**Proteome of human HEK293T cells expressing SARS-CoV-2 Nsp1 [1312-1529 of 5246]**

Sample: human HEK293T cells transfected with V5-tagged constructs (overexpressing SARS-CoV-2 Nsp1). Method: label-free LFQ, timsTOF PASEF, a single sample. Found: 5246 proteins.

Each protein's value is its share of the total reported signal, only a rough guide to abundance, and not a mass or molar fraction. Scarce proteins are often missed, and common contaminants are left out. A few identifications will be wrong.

Heme oxygenase 2 (HMOX2) [P30519]: 0.017%; Spermidine synthase (SRM) [P19623]: 0.017%; tRNA N(3)-cytidine methyltransferase METTL2B (METTL2B/METTL2A) [Q6P1Q9]: 0.017%; Gem-associated protein 2 (GEMIN2) [O14893]: 0.017%; Actin-related protein 2/3 complex subunit 3 (ARPC3) [O15145]: 0.017%; Protein DDI1 homolog 2 (DDI2) [Q5TDH0]: 0.017%; Small nuclear ribonucleoprotein G (SNRPG/SNRPGP15) [P62308]: 0.017%; 26S proteasome non-ATPase regulatory subunit 9 (PSMD9) [O00233]: 0.017%; Periodic tryptophan protein 2 homolog (PWP2) [Q15269]: 0.017%; Small ribosomal subunit protein mS31 (MRPS31) [Q92665]: 0.017%.
182 kDa tankyrase-1-binding protein (TNKS1BP1) [Q9C0C2]: 0.017%; Probable ATP-dependent RNA helicase DDX52 (DDX52) [Q9Y2R4]: 0.017%; Ataxin-10 (ATXN10) [Q9UBB4]: 0.017%; Paraspeckle component 1 (PSPC1) [Q8WXF1]: 0.017%; Cleavage stimulation factor subunit 1 (CSTF1) [Q05048]: 0.017%; PAX3- and PAX7-binding protein 1 (PAXBP1) [Q9Y5B6]: 0.017%; Protein SCO1 homolog, mitochondrial (SCO1) [O75880]: 0.017%; Cytochrome c oxidase assembly factor 4 homolog, mitochondrial (COA4) [Q9NYJ1]: 0.017%; Zyxin (ZYX) [Q15942]: 0.017%; Heme oxygenase 1 (HMOX1) [P09601]: 0.017%.
Signal recognition particle subunit SRP72 (SRP72) [O76094]: 0.017%; Succinate dehydrogenase [ubiquinone] iron-sulfur subunit, mitochondrial (SDHB) [P21912]: 0.017%; DnaJ homolog subfamily B member 1 (DNAJB1) [P25685]: 0.017%; Dynamin-2 (DNM2) [P50570]: 0.017%; 2',3'-cyclic-nucleotide 3'-phosphodiesterase (CNP) [P09543]: 0.017%; Acyl-coenzyme A thioesterase 2, mitochondrial (ACOT2/ACOT1) [P49753]: 0.017%; Endoribonuclease Dicer (DICER1) [Q9UPY3]: 0.017%; ATPase WRNIP1 (WRNIP1) [Q96S55]: 0.017%; Signal transducing adapter molecule 1 (STAM) [Q92783]: 0.017%; Ras-related protein Rab-6A (RAB6A) [P20340]: 0.017%.
Glutaminase kidney isoform, mitochondrial (GLS) [O94925]: 0.017%; Large ribosomal subunit protein eL20 (RPL18A) [Q02543]: 0.017%; Proliferation marker protein Ki-67 (MKI67) [P46013]: 0.017%; U5 small nuclear ribonucleoprotein 40 kDa protein (SNRNP40) [Q96DI7]: 0.017%; Golgi resident protein GCP60 (ACBD3) [Q9H3P7]: 0.017%; Ran-binding protein 6 (RANBP6) [O60518]: 0.017%; Guanine nucleotide-exchange factor SEC12 (PREB) [Q9HCU5]: 0.017%; Large ribosomal subunit protein uL16m (MRPL16) [Q9NX20]: 0.017%; Alanine--tRNA ligase, mitochondrial (AARS2) [Q5JTZ9]: 0.017%; MAP7 domain-containing protein 1 (MAP7D1) [Q3KQU3]: 0.017%.
Gap junction alpha-1 protein (GJA1) [P17302]: 0.017%; GTP-binding protein 1 (GTPBP1) [O00178]: 0.016%; Dual specificity mitogen-activated protein kinase kinase 1 (MAP2K1) [Q02750]: 0.016%; Transducin beta-like protein 3 (TBL3) [Q12788]: 0.016%; Fragile X messenger ribonucleoprotein 1 (FMR1) [A8MQB8]: 0.016%; Cytoplasmic dynein 1 intermediate chain 2 (DYNC1I2) [Q13409]: 0.016%; Very-long-chain 3-oxoacyl-CoA reductase (HSD17B12) [Q53GQ0]: 0.016%; Peptidyl-prolyl cis-trans isomerase NIMA-interacting 4 (PIN4) [Q9Y237]: 0.016%; DnaJ homolog subfamily A member 2 (DNAJA2) [O60884]: 0.016%; Nucleolar protein 11 (NOL11) [Q9H8H0]: 0.016%.
Mitochondrial import inner membrane translocase subunit Tim10 (TIMM10) [P62072]: 0.016%; Zinc finger CCCH domain-containing protein 8 (ZC3H8) [Q8N5P1]: 0.016%; DnaJ homolog subfamily B member 11 (DNAJB11) [Q9UBS4]: 0.016%; m7GpppX diphosphatase (DCPS) [Q96C86]: 0.016%; C-terminal-binding protein 2 (CTBP2) [P56545]: 0.016%; Vacuolar protein sorting-associated protein VTA1 homolog (VTA1) [Q9NP79]: 0.016%; Zinc finger protein ZPR1 (ZPR1) [O75312]: 0.016%; Mothers against decapentaplegic homolog 4 (SMAD4) [Q13485]: 0.016%; Neurolysin, mitochondrial (NLN) [Q9BYT8]: 0.016%; Large ribosomal subunit protein eL22 (RPL22) [P35268]: 0.016%.
Tubulin-specific chaperone cofactor E-like protein (TBCEL) [Q5QJ74]: 0.016%; Glucose-6-phosphate 1-dehydrogenase (G6PD) [P11413]: 0.016%; Pirin (PIR) [O00625]: 0.016%; DNA-directed RNA polymerases I and III subunit RPAC2 (POLR1D) [P0DPB6]: 0.016%; Growth factor receptor-bound protein 2 (GRB2) [P62993]: 0.016%; Synapse-associated protein 1 (SYAP1) [Q96A49]: 0.016%; Nucleoporin NUP35 (NUP35) [Q8NFH5]: 0.016%; Methylosome protein WDR77 (WDR77) [Q9BQA1]: 0.016%; 3-ketoacyl-CoA thiolase, mitochondrial (ACAA2) [P42765]: 0.016%; General transcription factor 3C polypeptide 5 (GTF3C5) [Q9Y5Q8]: 0.016%.
ADP-dependent glucokinase (ADPGK) [Q9BRR6]: 0.016%; Heterochromatin protein 1-binding protein 3 (HP1BP3) [Q5SSJ5]: 0.016%; Splicing factor 1 (SF1) [Q15637]: 0.016%; Ribosome biogenesis protein BRX1 homolog (BRIX1) [Q8TDN6]: 0.016%; Cyclin-dependent kinase 1 (CDK1) [P06493]: 0.016%; Sorting nexin-5 (SNX5) [Q9Y5X3]: 0.016%; Small glutamine-rich tetratricopeptide repeat-containing protein beta (SGTB) [Q96EQ0]: 0.016%; ATP-dependent Clp protease proteolytic subunit, mitochondrial (CLPP) [Q16740]: 0.016%; Mevalonate kinase (MVK) [Q03426]: 0.016%; U6 snRNA-associated Sm-like protein LSm1 (LSM1) [O15116]: 0.016%.
Secretory carrier-associated membrane protein 2 (SCAMP2) [O15127]: 0.016%; Xaa-Pro aminopeptidase 1 (XPNPEP1) [Q9NQW7]: 0.016%; BH3-interacting domain death agonist (BID) [P55957]: 0.016%; Large ribosomal subunit protein uL15 (RPL27A) [P46776]: 0.016%; Catenin delta-1 (CTNND1) [O60716]: 0.016%; Thioredoxin reductase 1, cytoplasmic (TXNRD1) [Q16881]: 0.016%; Insulin receptor substrate 4 (IRS4) [O14654]: 0.016%; Actin-related protein 2/3 complex subunit 5 (ARPC5) [O15511]: 0.016%; Importin subunit alpha-7 (KPNA6/KPNA5) [O60684]: 0.016%; General transcription factor 3C polypeptide 4 (GTF3C4) [Q9UKN8]: 0.016%.
Ferredoxin-2, mitochondrial (FDX2) [Q6P4F2]: 0.016%; Protein PBDC1 (PBDC1) [Q9BVG4]: 0.016%; 2-hydroxyacyl-CoA lyase 2 (ILVBL) [A1L0T0]: 0.016%; Trifunctional enzyme subunit beta, mitochondrial (HADHB) [P55084]: 0.016%; Activating signal cointegrator 1 (TRIP4) [Q15650]: 0.016%; U2 small nuclear ribonucleoprotein A' (SNRPA1) [P09661]: 0.016%; Lipopolysaccharide-responsive and beige-like anchor protein (LRBA) [P50851]: 0.016%; Vacuolar protein sorting-associated protein 29 (VPS29) [Q9UBQ0]: 0.016%; Coatomer subunit beta' (COPB2) [P35606]: 0.016%; Protein MIS12 homolog (MIS12) [Q9H081]: 0.016%.
Glucose-induced degradation protein 8 homolog (GID8) [Q9NWU2]: 0.016%; Protein transport protein sec16 (SEC16A) [F1T0I1]: 0.016%; Heat shock 70 kDa protein 4L (HSPA4L) [O95757]: 0.016%; mRNA-decapping enzyme 1A (DCP1A) [Q9NPI6]: 0.016%; Dynein light chain Tctex-type 3 (DYNLT3) [P51808]: 0.016%; Cysteine desulfurase (NFS1) [Q9Y697]: 0.016%; Periodic tryptophan protein 1 homolog (PWP1) [Q13610]: 0.016%; Dynamin-like GTPase OPA1, mitochondrial (OPA1) [O60313]: 0.016%; Son of sevenless homolog 1 (SOS1) [Q07889]: 0.016%; Cytochrome c oxidase subunit 6A1, mitochondrial (COX6A1) [P12074]: 0.016%.
Thioredoxin, mitochondrial (TXN2) [Q99757]: 0.016%; WD repeat-containing protein 44 (WDR44) [Q5JSH3]: 0.016%; ATP-dependent RNA helicase DDX42 (DDX42) [Q86XP3]: 0.016%; Methionine aminopeptidase 2 (METAP2) [P50579]: 0.016%; Tyrosine-protein kinase CSK (CSK) [P41240]: 0.016%; Multifunctional methyltransferase subunit TRM112-like protein (TRMT112) [Q9UI30]: 0.016%; Large ribosomal subunit protein mL64 (GADD45GIP1) [Q8TAE8]: 0.016%; UMP-CMP kinase (CMPK1) [P30085]: 0.016%; 2-hydroxyacyl-CoA lyase 1 (HACL1) [Q9UJ83]: 0.016%; Protein lin-7 homolog C (LIN7C) [Q9NUP9]: 0.016%.
Small acidic protein (SMAP) [O00193]: 0.016%; Mitochondrial amidoxime-reducing component 1 (MTARC1) [Q5VT66]: 0.015%; Methylcrotonoyl-CoA carboxylase beta chain, mitochondrial (MCCC2) [Q9HCC0]: 0.015%; Dolichyl-diphosphooligosaccharide--protein glycosyltransferase 48 kDa subunit (DDOST) [P39656]: 0.015%; Fermitin family homolog 2 (FERMT2) [Q96AC1]: 0.015%; Synaptic vesicle membrane protein VAT-1 homolog (VAT1) [Q99536]: 0.015%; F-BAR domain only protein 2 (FCHO2) [Q0JRZ9]: 0.015%; Electron transfer flavoprotein subunit beta (ETFB) [P38117]: 0.015%; Glutathione S-transferase kappa 1 (GSTK1) [Q9Y2Q3]: 0.015%; CDGSH iron-sulfur domain-containing protein 2 (CISD2) [Q8N5K1]: 0.015%.
CD59 glycoprotein (CD59) [P13987]: 0.015%; Cytochrome b5 (CYB5A) [P00167]: 0.015%; E3 ubiquitin-protein ligase Midline-1 (MID1) [O15344]: 0.015%; 26S proteasome non-ATPase regulatory subunit 8 (PSMD8) [P48556]: 0.015%; Lon protease homolog, mitochondrial (LONP1) [P36776]: 0.015%; WW domain-binding protein 11 (WBP11) [Q9Y2W2]: 0.015%; Hexokinase-2 (HK2) [P52789]: 0.015%; ATPase GET3 (GET3) [O43681]: 0.015%; AP-1 complex subunit gamma-1 (AP1G1) [O43747]: 0.015%; Transcription and mRNA export factor ENY2 (ENY2) [Q9NPA8]: 0.015%.
DNA-directed RNA polymerase III subunit RPC1 (POLR3A) [O14802]: 0.015%; Flavin reductase (NADPH) (BLVRB) [P30043]: 0.015%; 3-hydroxyisobutyrate dehydrogenase, mitochondrial (HIBADH) [P31937]: 0.015%; 1-phosphatidylinositol 4,5-bisphosphate phosphodiesterase gamma-1 (PLCG1) [P19174]: 0.015%; Protein THEM6 (THEM6) [Q8WUY1]: 0.015%; RRP12-like protein (RRP12) [Q5JTH9]: 0.015%; rRNA methyltransferase 3, mitochondrial (MRM3) [Q9HC36]: 0.015%; Mitochondrial import receptor subunit TOM40 homolog (TOMM40) [O96008]: 0.015%; Superkiller complex protein 8 (SKIC8) [Q9GZS3]: 0.015%; Syntaxin-5 (STX5) [Q13190]: 0.015%.
HMG domain-containing protein 4 (HMGXB4) [Q9UGU5]: 0.015%; Glyoxalase domain-containing protein 4 (GLOD4) [Q9HC38]: 0.015%; DNA-directed RNA polymerase I subunit RPA2 (POLR1B) [Q9H9Y6]: 0.015%; Methionine adenosyltransferase 2 subunit beta (MAT2B) [Q9NZL9]: 0.015%; Protein SAAL1 (SAAL1) [Q96ER3]: 0.015%; tRNA (guanine(27)-N(2))-dimethyltransferase (TRMT1L) [Q7Z2T5]: 0.015%; Symplekin (SYMPK) [Q92797]: 0.015%; Cytosolic acyl coenzyme A thioester hydrolase (ACOT7) [O00154]: 0.015%; Ribosomal RNA-processing protein 7 homolog A (RRP7A) [Q9Y3A4]: 0.015%; E3 ubiquitin-protein ligase MYCBP2 (MYCBP2) [O75592]: 0.015%.
Pyruvate carboxylase, mitochondrial (PC) [P11498]: 0.015%; General transcription factor 3C polypeptide 1 (GTF3C1) [Q12789]: 0.015%; C-terminal-binding protein 1 (CTBP1) [Q13363]: 0.015%; Tyrosine--tRNA ligase, mitochondrial (YARS2) [Q9Y2Z4]: 0.015%; COP9 signalosome complex subunit 1 (GPS1) [Q13098]: 0.015%; V-type proton ATPase subunit H (ATP6V1H) [Q9UI12]: 0.015%; Cleavage and polyadenylation specificity factor subunit 2 (CPSF2) [Q9P2I0]: 0.015%; Clustered mitochondria protein homolog (CLUH) [O75153]: 0.015%; DmX-like protein 1 (DMXL1) [Q9Y485]: 0.015%; Ras-related protein Rab-35 (RAB35) [Q15286]: 0.015%.
Neuroplastin (NPTN) [Q9Y639]: 0.015%; RNA-binding protein Musashi homolog 2 (MSI2) [Q96DH6]: 0.015%; Cyclin-dependent kinase 11B (CDK11B/CDK11A) [P21127]: 0.015%; Cellular tumor antigen p53 (TP53) [P04637]: 0.015%; Copper homeostasis protein cutC homolog (CUTC) [Q9NTM9]: 0.015%; Protein S100-A11 (S100A11) [P31949]: 0.015%; Ribonucleases P/MRP protein subunit POP1 (POP1) [Q99575]: 0.015%; Eukaryotic translation elongation factor 1 epsilon-1 (EEF1E1) [O43324]: 0.015%; A-kinase anchor protein 12 (AKAP12) [Q02952]: 0.015%; Constitutive coactivator of PPAR-gamma-like protein 1 (FAM120A) [Q9NZB2]: 0.015%.
MKI67 FHA domain-interacting nucleolar phosphoprotein (NIFK) [Q9BYG3]: 0.015%; Thioredoxin domain-containing protein 9 (TXNDC9) [O14530]: 0.015%; Kinesin light chain 2 (KLC2) [Q9H0B6]: 0.015%; Nondiscriminating glutamyl-tRNA synthetase EARS2, mitochondrial (EARS2) [Q5JPH6]: 0.015%; Arfaptin-1 (ARFIP1) [P53367]: 0.015%; Nuclear valosin-containing protein-like (NVL) [O15381]: 0.015%; Protein CDV3 homolog (CDV3) [Q9UKY7]: 0.015%; NEDD8-activating enzyme E1 catalytic subunit (UBA3) [Q8TBC4]: 0.015%; Protein diaphanous homolog 1 (DIAPH1) [O60610]: 0.015%; Gem-associated protein 4 (GEMIN4) [P57678]: 0.015%.
Protein LTV1 homolog (LTV1) [Q96GA3]: 0.015%; A-kinase anchor protein 8-like (AKAP8L) [Q9ULX6]: 0.015%; Hydroxyacylglutathione hydrolase, mitochondrial (HAGH) [Q16775]: 0.015%; Transforming protein RhoA (RHOA) [P61586]: 0.015%; Volume-regulated anion channel subunit LRRC8D (LRRC8D) [Q7L1W4]: 0.015%; STE20-like serine/threonine-protein kinase (SLK) [Q9H2G2]: 0.015%; Cullin-1 (CUL1) [Q13616]: 0.015%; Replication factor C subunit 2 (RFC2) [P35250]: 0.015%; DNA polymerase alpha subunit B (POLA2) [Q14181]: 0.015%; Serine/threonine-protein kinase 26 (STK26) [Q9P289]: 0.015%.
Protein LYRIC (MTDH) [Q86UE4]: 0.015%; WD40 repeat-containing protein SMU1 (SMU1) [Q2TAY7]: 0.015%; Kinesin-like protein KIF1B (KIF1B) [O60333]: 0.015%; Large ribosomal subunit protein mL65 (MRPS30) [Q9NP92]: 0.015%; Sulfotransferase 1A3 (SULT1A3/SULT1A4) [P0DMM9]: 0.014%; tRNA (cytosine(72)-C(5))-methyltransferase NSUN6 (NSUN6) [Q8TEA1]: 0.014%; Ubiquinol-cytochrome c reductase complex assembly factor 2 (UQCC2) [Q9BRT2]: 0.014%; Nucleoporin Nup37 (NUP37) [Q8NFH4]: 0.014%; Protein CIP2A (CIP2A) [Q8TCG1]: 0.014%; Drebrin-like protein (DBNL) [Q9UJU6]: 0.014%.
V-type proton ATPase subunit C 1 (ATP6V1C1) [P21283]: 0.014%; Tubulin beta-6 chain (TUBB6) [Q9BUF5]: 0.014%; NAD(P) transhydrogenase, mitochondrial (NNT) [Q13423]: 0.014%; NADH dehydrogenase [ubiquinone] 1 alpha subcomplex subunit 11 (NDUFA11) [Q86Y39]: 0.014%; Methionine aminopeptidase 1 (METAP1) [P53582]: 0.014%; Myc box-dependent-interacting protein 1 (BIN1) [O00499]: 0.014%; Phosphoinositide 3-kinase regulatory subunit 4 (PIK3R4) [Q99570]: 0.014%; Cytokine receptor-like factor 3 (CRLF3) [Q8IUI8]: 0.014%.